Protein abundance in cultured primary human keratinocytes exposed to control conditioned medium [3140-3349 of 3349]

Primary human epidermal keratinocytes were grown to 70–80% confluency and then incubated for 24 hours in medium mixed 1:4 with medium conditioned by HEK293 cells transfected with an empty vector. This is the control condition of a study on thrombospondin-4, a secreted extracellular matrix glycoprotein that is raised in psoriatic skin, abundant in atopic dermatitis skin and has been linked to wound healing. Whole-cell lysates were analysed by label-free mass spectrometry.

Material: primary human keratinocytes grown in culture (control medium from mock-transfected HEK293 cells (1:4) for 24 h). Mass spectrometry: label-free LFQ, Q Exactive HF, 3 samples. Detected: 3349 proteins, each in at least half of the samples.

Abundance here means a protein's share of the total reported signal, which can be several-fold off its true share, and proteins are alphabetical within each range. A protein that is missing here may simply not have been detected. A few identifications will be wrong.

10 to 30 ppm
  AAK1
  AAMP
  AARS2
  ADD1
  AHCYL2
  ALDH16A1
  ALG11
  ANKRD13A
  ANO1
  AP1M2
  ARAP1
  ARHGAP12
  ARPIN
  ATXN2
  ATXN3
  BCR
  BLOC1S1
  BLOC1S2
  BNIP2/ATCAY
  BOP1
  BSDC1
  CASP8
  CAVIN3
  CC2D1A
  CCDC51
  CEP170
  CERS5
  CLIP2
  CNOT10
  CNTN1
  COG2
  COMMD2
  COMMD4
  COMMD5
  CTSH
  CWH43
  CYP20A1
  DAB2
  DAP
  DAPP1
  DDX20
  DERA
  DNAJC2
  DUSP12
  DUSP14
  DUSP23
  EDC3
  EHBP1L1
  EIF4G3
  ENO2
  EPS8L1
  EXOG
  FAF1
  FAM114A2
  FAM83B
  FAS
  FHOD1
  GCA
  GPAT4
  GRIPAP1
  GSTT1
  H6PD
  HDHD2
  HLCS
  JAG1
  KCNK6
  KDM5A/KDM5C/KDM5D
  KIF1C
  KIF2A
  LANCL2
  LARS2
  LSR
  MAN1A2
  MAPK9
  MARK3
  MAST4
  MIA3
  MON2
  MSH6
  MSI2
  MSRB3
  MSTO1/APOB
  MTR
  MTSS1
  MX1
  NCK1
  NEDD1
  NEK9
  NEMF
  NHSL3
  NLE1
  NT5DC2
  NUBP1
  NUDT16/NUDT16L1
  NUDT19
  PACS1
  PBXIP1
  PDCD11
  PEX13
  PIGK
  PIK3R4
  PLOD2
  PNN
  PNO1
  PNPLA6
  PPP6R1
  PRCC
  PRP4K
  PRRC2A
  PSIP1
  PSME3IP1
  PSMG4
  RAB3B
  RAB4B
  RBMS2
  RFC3
  RHOD
  RNF114
  S100A8
  SAMD9
  SBSN
  SEC24A
  SIN3A
  SLC9A6
  SMARCC1
  SMIM20
  SNX27
  SPATS2L
  STEAP3
  STK38L
  SUPT6H
  TACC1
  TGFA
  THOC1/ZNF800
  TIA1
  TJAP1
  TMCC3
  TMEM126B
  TRIO
  TRMT1
  TRNT1
  TSR1
  TUBGCP3
  UBAC2
  UBE2O
  UBE4B
  UBR1
  USP8
  UTP14A
  UTP15
  UTP20
  UTP25
  VAMP4
  VPS13A
  VPS18
  VPS33A
  VPS51
  VRK1
  WIPF2
  WLS
  YY1
  ZC3H14
  ZC3H4
  ZNF330
  ZNG1E/ZNG1C/ZNG1F

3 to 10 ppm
  ABCB8
  ACBD5
  AMOTL1
  ATE1
  ATG12
  CDK9
  CXorf38
  DHX16
  DNAJB12
  DNMT1
  HAX1
  HTT
  INTS4
  LARP4
  LARP6
  LYPD3
  MGRN1
  MICU1
  MRC2
  MRPL23
  MRPL47
  NUP153
  OSBPL11
  OXSM
  PDCL
  PIGO
  PIP4K2B/PIP4K2A
  PIP4P1
  PRSS8
  PTGFRN
  RAF1
  RB1
  RINT1
  SCFD2
  SMARCAD1
  SOX3/SOX15/SOX14/…
  SURF6
  TBC1D4
  THEM6
  TP53RK
  TRAF3IP2
  TRAPPC6B
  TRIP11
  ZNF622

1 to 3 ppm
  WDR41